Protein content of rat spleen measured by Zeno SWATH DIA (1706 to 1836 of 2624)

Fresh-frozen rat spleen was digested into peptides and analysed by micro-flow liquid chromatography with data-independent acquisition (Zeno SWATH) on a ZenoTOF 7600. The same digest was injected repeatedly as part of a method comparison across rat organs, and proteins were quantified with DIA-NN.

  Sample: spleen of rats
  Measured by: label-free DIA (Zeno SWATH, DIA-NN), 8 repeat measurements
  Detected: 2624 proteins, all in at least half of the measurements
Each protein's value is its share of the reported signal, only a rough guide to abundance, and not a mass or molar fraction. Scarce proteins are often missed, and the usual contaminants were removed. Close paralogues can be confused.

1706. Ppp5c Serine/threonine-protein phosphatase 5  42 ppm
1707. Gpld1 Phosphatidylinositol-glycan-specific phospholipase D  42 ppm
1708. Pir Pirin  42 ppm
1709. Itpr1 Inositol 1,4,5-trisphosphate-gated calcium channel ITPR1  42 ppm
1710. Nek7 Serine/threonine-protein kinase Nek7  41 ppm
1711. Map6 Microtubule-associated protein 6  41 ppm
1712. Rbm5 RNA-binding protein 5  41 ppm
1713. Exoc7 Exocyst complex component 7  41 ppm
1714. Naa11 N-alpha-acetyltransferase 11  41 ppm
1715. Tsnax Translin-associated protein X  41 ppm
1716. Cdc26 Anaphase-promoting complex subunit CDC26  41 ppm
1717. Gstt1 Glutathione S-transferase theta-1  41 ppm
1718. Nudt2 Bis(5'-nucleosyl)-tetraphosphatase [asymmetrical]  41 ppm
1719. Mccc2 Methylcrotonoyl-CoA carboxylase beta chain, mitochondrial  41 ppm
1720. Ppp6c Serine/threonine-protein phosphatase 6 catalytic subunit  41 ppm
1721. Cdh1 Cadherin-1  41 ppm
1722. Dmd Dystrophin  41 ppm
1723. Ppme1 Protein phosphatase methylesterase 1  41 ppm
1724. Vamp7 Vesicle-associated membrane protein 7  41 ppm
1725. Tjp1 Tight junction protein ZO-1  41 ppm
1726. Ptpn1 Tyrosine-protein phosphatase non-receptor type 1  41 ppm
1727. Rnf146 E3 ubiquitin-protein ligase RNF146  41 ppm
1728. Trip12 E3 ubiquitin-protein ligase TRIP12  41 ppm
1729. Enoph1 Enolase-phosphatase E1  41 ppm
1730. Rbm4b RNA-binding protein 4B  41 ppm
1731. Rgcc Regulator of cell cycle RGCC  41 ppm
1732. Eif2ak2 Interferon-induced, double-stranded RNA-activated protein kinase  41 ppm
1733. Mrc2 C-type mannose receptor 2  40 ppm
1734. Rdh16 Retinol dehydrogenase 16  40 ppm
1735. Mpc2 Mitochondrial pyruvate carrier 2  40 ppm
1736. Trappc1 Trafficking protein particle complex subunit 1  40 ppm, found in 7 of 8
1737. Idi1 Isopentenyl-diphosphate Delta-isomerase 1  40 ppm, found in 6 of 8
1738. Epdr1 Mammalian ependymin-related protein 1  40 ppm
1739. Ica1l Islet cell autoantigen 1-like protein  40 ppm, found in 6 of 8
1740. Max Protein max  40 ppm
1741. Prrc2a Protein PRRC2A  40 ppm
1742. Eif2b5 Translation initiation factor eIF2B subunit epsilon  40 ppm
1743. Timm8a Mitochondrial import inner membrane translocase subunit Tim8 A  40 ppm
1744. Nol3 Nucleolar protein 3  40 ppm, found in 7 of 8
1745. Sacm1l Phosphatidylinositol-3-phosphatase SAC1  40 ppm
1746. Hspa14 Heat shock 70 kDa protein 14  40 ppm
1747. Ccdc47 PAT complex subunit CCDC47  40 ppm
1748. Shtn1 Shootin-1  40 ppm
1749. Fam162a Protein FAM162A  39 ppm
1750. Fmr1 Fragile X messenger ribonucleoprotein 1  39 ppm
1751. Pds5a Sister chromatid cohesion protein PDS5 homolog A  39 ppm
1752. Agps Alkyldihydroxyacetonephosphate synthase, peroxisomal  39 ppm
1753. Ephx1 Epoxide hydrolase 1  39 ppm
1754. Aox1 Aldehyde oxidase 1  39 ppm, found in 6 of 8
1755. Mcpt10 Granzyme-like protein 2  39 ppm, found in 7 of 8
1756. Sult1a1 Sulfotransferase 1A1  39 ppm
1757. Tuba8 Tubulin alpha-8 chain  39 ppm
1758. Clns1a Methylosome subunit pICln  39 ppm
1759. Msh2 DNA mismatch repair protein Msh2  39 ppm
1760. Src Proto-oncogene tyrosine-protein kinase Src  39 ppm
1761. Dctn4 Dynactin subunit 4  39 ppm
1762. Pla2g4a Cytosolic phospholipase A2  39 ppm
1763. Dcx Neuronal migration protein doublecortin  39 ppm
1764. Cdipt CDP-diacylglycerol--inositol 3-phosphatidyltransferase  39 ppm, found in 7 of 8
1765. Ddah1 N(G),N(G)-dimethylarginine dimethylaminohydrolase 1  39 ppm
1766. Dab2ip Disabled homolog 2-interacting protein  39 ppm
1767. Stx17 Syntaxin-17  39 ppm, found in 7 of 8
1768. Vps28 Vacuolar protein sorting-associated protein 28 homolog  39 ppm
1769. Dnajc5 DnaJ homolog subfamily C member 5  39 ppm
1770. Pgam5 Serine/threonine-protein phosphatase PGAM5, mitochondrial  39 ppm
1771. Mgll Monoglyceride lipase  39 ppm
1772. Ckmt2 Creatine kinase S-type, mitochondrial  39 ppm, found in 4 of 8
1773. Scfd1 Sec1 family domain-containing protein 1  38 ppm
1774. Ugt1a7 UDP-glucuronosyltransferase 1A7  38 ppm
1775. Adrm1 Proteasomal ubiquitin receptor ADRM1  38 ppm, found in 6 of 8
1776. Arl1 ADP-ribosylation factor-like protein 1  38 ppm
1777. Ptprs Receptor-type tyrosine-protein phosphatase S  38 ppm, found in 6 of 8
1778. Sirt2 NAD-dependent protein deacetylase sirtuin-2  38 ppm
1779. Exoc3 Exocyst complex component 3  38 ppm
1780. Elp2 Elongator complex protein 2  38 ppm
1781. Tsc22d4 TSC22 domain family protein 4  38 ppm
1782. Mrpl14 Large ribosomal subunit protein uL14m  38 ppm
1783. Prpf38b Pre-mRNA-splicing factor 38B  38 ppm
1784. Rufy3 Protein RUFY3  38 ppm
1785. Rabggta Geranylgeranyl transferase type-2 subunit alpha  38 ppm
1786. Ggact Gamma-glutamylaminecyclotransferase  38 ppm
1787. Clpx ATP-dependent clpX-like chaperone, mitochondrial  38 ppm
1788. Pc Pyruvate carboxylase, mitochondrial  38 ppm
1789. Mccc1 Methylcrotonoyl-CoA carboxylase subunit alpha, mitochondrial  38 ppm
1790. Ppp1r11 E3 ubiquitin-protein ligase PPP1R11  38 ppm
1791. Atxn10 Ataxin-10  38 ppm
1792. Nup58 Nucleoporin p58/p45  38 ppm
1793. Ubr4 E3 ubiquitin-protein ligase UBR4  38 ppm
1794. Tmed7 Transmembrane emp24 domain-containing protein 7  37 ppm
1795. Tubb2b Tubulin beta-2B chain  37 ppm
1796. Stx4 Syntaxin-4  37 ppm
1797. Cpt1a Carnitine O-palmitoyltransferase 1, liver isoform  37 ppm
1798. Bag5 BAG family molecular chaperone regulator 5  37 ppm
1799. Sfxn3 Sideroflexin-3  37 ppm
1800. Ctps2 CTP synthase 2  37 ppm
1801. Dbn1 Drebrin  37 ppm
1802. Scly Selenocysteine lyase  37 ppm
1803. Gmpr GMP reductase 1  37 ppm
1804. Sp110 Sp110 nuclear body protein  37 ppm
1805. Hgs Hepatocyte growth factor-regulated tyrosine kinase substrate  37 ppm
1806. Rab8b Ras-related protein Rab-8B  36 ppm
1807. Bsn Protein bassoon  36 ppm
1808. Ncam1 Neural cell adhesion molecule 1  36 ppm
1809. Rab31 Ras-related protein Rab-31  36 ppm
1810. Cpd Carboxypeptidase D  36 ppm, found in 7 of 8
1811. Sdf4 45 kDa calcium-binding protein  36 ppm
1812. Naxd ATP-dependent (S)-NAD(P)H-hydrate dehydratase  36 ppm
1813. Hdgfl2 Hepatoma-derived growth factor-related protein 2  36 ppm
1814. Yes1 Tyrosine-protein kinase Yes  36 ppm
1815. Pik3c3 Phosphatidylinositol 3-kinase catalytic subunit type 3  36 ppm
1816. Syn2 Synapsin-2  36 ppm, found in 6 of 8
1817. Pold2 DNA polymerase delta subunit 2  36 ppm
1818. Hsd17b11 Estradiol 17-beta-dehydrogenase 11  36 ppm
1819. Cdc73 Parafibromin  36 ppm
1820. Man2c1 Alpha-mannosidase 2C1  36 ppm
1821. Fuca1 Tissue alpha-L-fucosidase  36 ppm
1822. Pes1 Pescadillo homolog  36 ppm
1823. Ndufa9 NADH dehydrogenase [ubiquinone] 1 alpha subcomplex subunit 9, mitochondrial  36 ppm
1824. Vti1a Vesicle transport through interaction with t-SNAREs homolog 1A  36 ppm
1825. Synj2bp Synaptojanin-2-binding protein  36 ppm
1826. Tsc22d1 TSC22 domain family protein 1  36 ppm
1827. Bles03 UPF0696 protein C11orf68 homolog  36 ppm
1828. Tpmt Thiopurine S-methyltransferase  35 ppm
1829. Klc4 Kinesin light chain 4  35 ppm
1830. Prkar2b cAMP-dependent protein kinase type II-beta regulatory subunit  35 ppm
1831. Mgmt Methylated-DNA--protein-cysteine methyltransferase  35 ppm
1832. Gaa Lysosomal alpha-glucosidase  35 ppm
1833. Cdkn2aip CDKN2A-interacting protein  35 ppm
1834. Akt1 RAC-alpha serine/threonine-protein kinase  35 ppm
1835. Dhrs4 Dehydrogenase/reductase SDR family member 4  35 ppm, found in 7 of 8
1836. Emc2 ER membrane protein complex subunit 2  35 ppm